## TIMM44 – Mitochondrial import inner membrane translocase subunit TIM44 in Homo sapiens (entries 1 to 252 of 1009)

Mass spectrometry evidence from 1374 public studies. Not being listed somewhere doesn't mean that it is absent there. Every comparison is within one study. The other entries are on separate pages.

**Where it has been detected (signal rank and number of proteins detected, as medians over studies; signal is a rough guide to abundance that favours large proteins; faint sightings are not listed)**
- NCI-H929 cells — #96 of 8500 (1 study)
- KM12L4a cells — #230 of 5600 (1 study)
- JJN-3 cells — #290 of 8400 (1 study)
- KYSE-270 cells — #290 of 8300 (1 study)
- OV231 cells — #280 of 7200 (1 study)
- PEO1 cells — #350 of 6300 (1 study)
- UT-7 cells — #340 of 5900 (1 study)
- Huh7 cells (Homo sapiens with MERS coronavirus) — #380 of 6900 (1 study)
- prostate tumor orthograft (Homo sapiens with Mus musculus) — #250 of 3000 (1 study)
- RC-K8 cells — #400 of 7800 (1 study)
- RH36 cells — #300 of 4300 (1 study)
- differentiated neural progenitor cells — #390 of 5900 (1 study)
- NCI-H660 cells — #540 of 9500 (1 study)
- PSN1 cells — #530 of 8900 (1 study)
- TT cells — #500 of 8100 (1 study)
- RD cells (Homo sapiens with Enterovirus A71) — #290 of 2600 (1 study)
- SET-2 cells — #440 of 5900 (1 study)
- Huh7 cells (Homo sapiens with SARS coronavirus) — #460 of 6500 (1 study)
- LS180 cells — #610 of 11000 (1 study)
- proximal tubular epithelial cells — #480 of 6400 (1 study)
- induced hepatocytes — #460 of 5900 (1 study)
- U1 cells (Homo sapiens with Human immunodeficiency virus 1) — #490 of 6400 (1 study)
- Hep3B2.1-7 cells — #500 of 6600 (1 study)
- OCI-Ly1 cells — #550 of 7900 (1 study)
- N/TERT-1 keratinocytes — #520 of 6900 (1 study)
- 1411H cells — #290 of 2100 (1 study)
- OMM2.3 cells — #370 of 3300 (1 study)
- RD cells — #580 of 7700 (2 studies, 410 to 750)
- Flp-In T-REx 293 cells — #600 of 8300 (1 study)
- MEG-01 cells — #570 of 7300 (2 studies, 520 to 620)
- KMS-34 cells — #460 of 4700 (1 study)
- LNCaP AI cells — #560 of 6700 (1 study)
- valve interstitial cells — #590 of 7600 (1 study)
- THP-1 macrophages (Homo sapiens with Vaccinia virus) — #580 of 7200 (1 study)
- HFFF-TERT fibroblasts (Homo sapiens with Human betaherpesvirus 5) — #570 of 7000 (2 studies, 450 to 690)
- cancer cell lines — #570 of 6900 (2 studies, 500 to 650)
- MDA-MB-231-LM2 cells — #520 of 5600 (1 study)
- OV81.2 cells — #590 of 7200 (1 study)
- PC-3 and PC-3M cells — #360 of 2600 (1 study)
- GP2d cells — #550 of 6200 (1 study)
- COR-L24 cells — #660 of 8500 (1 study)
- prefrontal cortex — #660 of 8500 (1 study)
- T-ALL cells — #510 of 4800 (2 studies, 490 to 520)
- astrocytes (Homo sapiens with Human immunodeficiency virus 1 with Severe acute respiratory syndrome coronavirus 2) — #550 of 5600 (1 study)
- SNU-C5 cells (Homo sapiens with Escherichia coli) — #720 of 9100 (1 study)
- NALM-6 cells — #680 of 8100 (1 study)
- 451Lu cells — #470 of 4000 (1 study)
- occipital artery — #490 of 4200 (1 study)
- T-REx-293 cells — #640 of 7100 (2 studies, 630 to 650)
- MEL202 R625G-DEG cells — #680 of 7900 (1 study)
- glioma stem cells — #640 of 7000 (3 studies, 610 to 850)
- KG-1 cells — #600 of 6000 (1 study)
- AMO-1 cells — #480 of 3900 (2 studies, 430 to 540)
- HEK293 Flp-In cells — #720 of 8400 (1 study)
- SEM cells — #720 of 8100 (1 study)
- patient-derived tumoroids — #660 of 6600 (1 study)
- 2-cell embryo — #630 of 6100 (1 study)
- KM12C cells — #670 of 6800 (1 study)
- SF188 cells — #430 of 2800 (1 study)
- astrocytes (Homo sapiens with Severe acute respiratory syndrome coronavirus 2) — #610 of 5600 (1 study)
- esophageal epithelium — #410 of 2500 (1 study)
- colon cancer cells — #650 of 6100 (1 study)
- cultured cancer cells — #760 of 8300 (1 study)
- HFFF-TERT fibroblasts (Homo sapiens with human cytomegalovirus) — #630 of 5800 (1 study)
- SW1710 cells — #420 of 2500 (1 study)
- U937 cells — #620 of 5400 (6 studies, 410 to 800)
- PC-3 cells — #640 of 5800 (10 studies, middle half 540 to 910)
- lymphoma cell lines — #810 of 9100 (1 study)
- bladder cancer cell lines — #600 of 4900 (1 study)
- WaGa cells (Homo sapiens with Merkel cell polyomavirus) — #560 of 4200 (1 study)
- KM12SM cells — #710 of 6700 (1 study)
- fibroblasts (Homo sapiens with human cytomegalovirus) — #710 of 6600 (1 study)
- K562 cells — #670 of 5900 (24 studies, middle half 510 to 830)
- MM6 cells — #670 of 5900 (1 study)
- embryonic stem cells — #740 of 7100 (6 studies, 360 to 1600)
- Ewing sarcoma xenograft tumors (Homo sapiens with Mus musculus) — #660 of 5600 (1 study)
- JeKo-1 cells — #660 of 5500 (1 study)
- NT2 cells — #690 of 6100 (2 studies, 600 to 780)
- naive pluripotent stem cells — #580 of 4300 (1 study)
- HMC3 cells — #810 of 8100 (2 studies, 530 to 1100)
- GSC456 glioblastoma stem cells — #760 of 7000 (1 study)
- SU.86.86 cells — #810 of 7900 (1 study)
- SK-MEL-28 cells — #760 of 7000 (2 studies, 710 to 820)
- SW480 and SW620 cells — #550 of 3700 (1 study)
- prostate cancer cells — #770 of 7100 (3 studies, 390 to 1000)
- EOL-1 cells — #710 of 5900 (1 study)
- LNCaP cells — #650 of 5000 (8 studies, middle half 490 to 730)
- SNU-C5 cells — #830 of 8000 (1 study)
- OECM-1 cells — #760 of 6700 (1 study)
- VM-Cub-1 cells — #460 of 2400 (1 study)
- Huh7 cells — #780 of 7000 (12 studies, middle half 530 to 1100)
- PLB-985 cells — #720 of 5900 (1 study)
- Hs 578T cells — #710 of 5600 (2 studies, 270 to 1100)
- OVCAR-3 cells — #880 of 8700 (2 studies, 560 to 1200)
- colorectal cancer organoids — #740 of 6200 (3 studies, 630 to 750)
- blastocyst — #720 of 5800 (1 study)
- HMy2.C1R cells — #830 of 7700 (1 study)
- germinal vesicle oocytes — #740 of 6000 (1 study)
- OCI-AML5 cells — #730 of 5900 (1 study)
- iPSC-derived cardiac cells — #790 of 6800 (1 study)
- RS4;11 cells — #730 of 5800 (1 study)
- stem cell-derived cerebral organoids — #720 of 5600 (1 study)
- MDA-MB-435 cells — #430 of 2000 (1 study)
- HEL92.1.7 cells — #740 of 5800 (1 study)
- HFFF2 cells (Homo sapiens with Human betaherpesvirus 5) — #800 of 6800 (1 study)
- A673 cells — #750 of 5900 (2 studies, 440 to 1100)
- KG-1a cells — #750 of 6000 (1 study)
- MNT-1 cells — #740 of 5800 (2 studies, 330 to 1200)
- midbrain organoids — #770 of 6300 (1 study)
- iPSC-derived neural cells — #890 of 8300 (1 study)
- 1BR3-hTERT cells — #850 of 7400 (1 study)
- PL-21 cells — #750 of 5700 (1 study)
- NCI-H1975 cells — #740 of 5500 (2 studies, 650 to 830)
- SW1463 cells — #930 of 8600 (1 study)
- synovial membrane — #840 of 7000 (1 study)
- SNU-423 cells — #820 of 6600 (1 study)
- tumor pericytes — #760 of 5600 (1 study)
- trophectoderm-like cells — #940 of 8600 (1 study)
- temporal artery — #660 of 4200 (1 study)
- cardiac organoids — #750 of 5200 (2 studies, 140 to 1400)
- H4 neuroglioma cells — #610 of 3500 (1 study)
- Expi293F cells — #600 of 3400 (1 study)
- H4 cells — #740 of 5100 (1 study)
- embryoid bodies — #880 of 7200 (1 study)
- ME-1 cells — #790 of 5800 (1 study)
- SK-N-BE(2) cells (Homo sapiens with Human alphaherpesvirus 3) — #780 of 5600 (1 study)
- induced pluripotent stem cells — #870 of 7000 (20 studies, middle half 640 to 1000)
- Kasumi-1 cells — #700 of 4500 (3 studies, 690 to 870)
- gastric cancer cell lines — #900 of 7500 (1 study)
- BE(2)-C cells — #770 of 5400 (2 studies, 750 to 790)
- PeTa cells — #630 of 3700 (1 study)
- left ventricle — #740 of 5000 (5 studies, 460 to 1100)
- HL-60 cells — #710 of 4600 (6 studies, 380 to 2000)
- pancreatic cancer cells — #830 of 6300 (3 studies, 220 to 1300)
- H1975 cells — #580 of 3000 (1 study)
- HEK293T cells (Homo sapiens with Human immunodeficiency virus 1) — #300 of 800 (1 study)
- placenta barrier model — #890 of 7000 (1 study)
- Mono-Mac-6 cells — #820 of 6000 (1 study)
- MOLT-4 cells — #790 of 5600 (2 studies, 740 to 850)
- cervical squamous cell carcinoma cells — #850 of 6300 (1 study)
- NB1 cells — #990 of 8300 (2 studies, 870 to 1100)
- left ventricle myocardium — #570 of 2700 (2 studies)
- Flp-In 293 cells — #950 of 7700 (1 study)
- NCI-H1568 cells — #920 of 7200 (1 study)
- NB4 cells — #770 of 4900 (2 studies, 730 to 800)
- glioblastoma stem cells — #600 of 2900 (2 studies, 290 to 900)
- HEK293T cells (Homo sapiens with Human immunodeficiency virus 2) — #310 of 820 (1 study)
- MKL-1 cells (Homo sapiens with Merkel cell polyomavirus) — #690 of 3900 (1 study)
- endothelial cells — #720 of 4300 (1 study)
- MDA-MB-231 cells — #740 of 4500 (37 studies, middle half 540 to 1200)
- SW620 cells — #900 of 6500 (5 studies, 520 to 1200)
- pluripotent stem cells — #840 of 5600 (1 study)
- DAOY cells — #860 of 5900 (2 studies, 580 to 1100)
- A1847 cells — #740 of 4400 (1 study)
- iPSC-derived cardioids — #760 of 4600 (1 study)
- T24 cells — #860 of 5700 (3 studies, 850 to 1000)
- UM-UC-3 cells — #730 of 4100 (2 studies, 480 to 990)
- HEK293 cells — #870 of 5700 (50 studies, middle half 740 to 1100)
- HSMM-C3 cells — #740 of 4100 (1 study)
- iPSC-derived neurons — #950 of 6800 (6 studies, 640 to 1400)
- low-grade serous ovarian cancer cells — #680 of 3400 (1 study)
- iPSC-derived myoblasts — #880 of 5700 (1 study)
- HEK293A cells — #770 of 4400 (1 study)
- lymphoblastoid cells — #700 of 3600 (2 studies, 650 to 760)
- oocytes — #510 of 1900 (1 study)
- HEK293T cells — #820 of 4900 (49 studies, middle half 560 to 1100)
- H460 cells — #810 of 4800 (2 studies, 720 to 900)
- NCH82 cells — #600 of 2600 (1 study)
- right atrium — #860 of 5200 (2 studies, 700 to 1000)
- MOLM-13 cells — #820 of 4800 (4 studies, 620 to 1600)
- MIA PaCa-2 cells — #850 of 5200 (12 studies, middle half 560 to 1000)
- OKF6/TERT1 cells — #760 of 4100 (1 study)
- TEX cells — #980 of 6800 (1 study)
- RPMI-8226 cells — #830 of 4900 (3 studies, 800 to 1000)
- HepG2 cells — #920 of 6000 (20 studies, middle half 750 to 1200)
- LUHMES cells — #820 of 4700 (2 studies)
- WM239A cells — #1000 of 7200 (1 study)
- OMM2.5 cells — #690 of 3400 (1 study)
- SD-1 cells — #910 of 5700 (1 study)
- HT-1080 cells — #860 of 5000 (5 studies, 550 to 1600)
- C3A cells — #710 of 3400 (1 study)
- iPSC-derived endothelial cells — #990 of 6700 (1 study)
- NCI-H23 cells — #890 of 5400 (2 studies, 380 to 1400)
- A549 cells (Homo sapiens with Human adenovirus C serotype 5) — #910 of 5600 (1 study)
- LS1034 cells — #1100 of 7900 (1 study)
- heart left ventricle — #680 of 3100 (5 studies, 530 to 1200)
- 1321N1 cells — #1300 of 11000 (1 study)
- left atrium — #890 of 5300 (1 study)
- SKM-1 cells — #950 of 6000 (1 study)
- pericytes — #990 of 6500 (1 study)
- OSU-CLL cells — #360 of 840 (1 study)
- MV4-11 cells — #980 of 6300 (6 studies, 840 to 2000)
- lung microvascular endothelial cells — #840 of 4600 (1 study)
- Burkitt lymphoma tumor — #870 of 4900 (1 study)
- Caco-2 cells (Homo sapiens with Severe acute respiratory syndrome coronavirus 2) — #890 of 5100 (4 studies, 640 to 1400)
- HCT116 cells — #890 of 5100 (34 studies, middle half 810 to 1100)
- LGG275 astrocytoma cells — #910 of 5300 (1 study)
- patient-derived glioblastoma cells — #800 of 4100 (1 study)
- SK-N-BE(2) cells — #1000 of 6600 (2 studies, 720 to 1300)
- HUVEC — #1000 of 6300 (6 studies, 730 to 3000)
- A549-ACE2 cells (Homo sapiens with Severe acute respiratory syndrome coronavirus 2) — #950 of 5700 (3 studies, 820 to 1800)
- HAP1 cells — #1100 of 7000 (12 studies, middle half 760 to 1300)
- A549-ACE2 cells — #950 of 5700 (3 studies, 830 to 1700)
- SiHa cells (Homo sapiens with Human papillomavirus type 16) — #800 of 3900 (1 study)
- acute myeloid leukemia cells — #830 of 4300 (1 study)
- UPMM3 cells — #720 of 3200 (1 study)
- ChiPS4 cells — #790 of 3900 (1 study)
- RT-112 cells — #650 of 2600 (1 study)
- Huh7 cells (Homo sapiens with Severe acute respiratory syndrome coronavirus 2) — #980 of 5900 (2 studies, 790 to 1200)
- SW480 cells — #1100 of 6700 (8 studies, middle half 700 to 1300)
- pericytes (Homo sapiens with Severe acute respiratory syndrome coronavirus 2) — #1000 of 6500 (1 study)
- MCF7 and T47D cells — #1100 of 7400 (1 study)
- iPS cells — #750 of 3400 (5 studies, 640 to 890)
- iPSC-derived neuronal cells — #1100 of 7600 (1 study)
- Ramos cells — #870 of 4500 (5 studies, 560 to 1000)
- KM12 cells — #960 of 5500 (2 studies, 320 to 1600)
- A375 cells — #990 of 5900 (14 studies, middle half 700 to 1200)
- HEK293T cells (Homo sapiens with Severe acute respiratory syndrome coronavirus 2) — #940 of 5200 (1 study)
- testis — #990 of 5700 (1 study)
- NUGC-4 cells — #630 of 2300 (1 study)
- GAMG cells — #1100 of 7000 (2 studies, 890 to 1300)
- pancreatic islets — #890 of 4700 (3 studies, 780 to 2900)
- BT-20 cells — #1000 of 6000 (2 studies, 870 to 1200)
- MD55A3 cells — #1200 of 7700 (1 study)
- BT-549 cells — #1000 of 5900 (4 studies, 980 to 1300)
- pericytes (Homo sapiens with Human immunodeficiency virus 1 with Severe acute respiratory syndrome coronavirus 2) — #1100 of 6500 (1 study)
- iPSC-derived cardiomyocytes — #900 of 4600 (8 studies, middle half 720 to 1100)
- 143B cells — #890 of 4500 (1 study)
- mesangial cells — #1100 of 6800 (1 study)
- OCI cells — #710 of 2900 (1 study)
- 293T cells (Homo sapiens with Severe acute respiratory syndrome coronavirus 2) — #1200 of 7600 (1 study)
- K029A cells — #1100 of 6600 (1 study)
- OE19 cells — #760 of 3200 (1 study)
- HepAD38 cells — #890 of 4400 (1 study)
- adrenal medulla — #660 of 2400 (1 study)
- brown adipocytes — #740 of 3100 (1 study)
- metastatic pancreatic ductal adenocarcinoma tumor — #1100 of 7000 (1 study)
- BT40 cells — #920 of 4600 (1 study)
- U2OS cells — #940 of 4800 (20 studies, middle half 850 to 1100)
- T2 cells — #930 of 4700 (1 study)
- LS174T cells — #930 of 4700 (2 studies, 840 to 1000)
- hESC-derived organoids — #1100 of 7200 (1 study)
- MM.1S cells — #1000 of 5600 (8 studies, middle half 620 to 1100)
- 2102Ep cells — #770 of 3200 (1 study)
- 293T cells — #1000 of 5400 (2 studies, 870 to 1100)
- NT2-D1 cells — #950 of 4800 (1 study)
- MUTZ-3 cells — #880 of 4200 (1 study)
- KCNR cells — #1300 of 8700 (1 study)
- LM3 cells — #1000 of 5300 (1 study)
- MKN45 cells — #680 of 2400 (1 study)
- kidney tubular epithelial cells — #1300 of 9200 (1 study)
- HFFF-TERT fibroblasts — #1100 of 6900 (2 studies, 1000 to 1300)